Mettl21a (Methyltransferase-like 21A) in Rattus norvegicus [D4A8Z5]

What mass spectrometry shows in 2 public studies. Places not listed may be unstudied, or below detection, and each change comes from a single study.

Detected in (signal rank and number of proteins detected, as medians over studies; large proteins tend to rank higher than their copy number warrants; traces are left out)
* spermatocytes  rank 1700 of 4300 (1 study)
* spermatids  rank 1800 of 4200 (1 study)
* testis  rank 3300 of 5600 (1 study)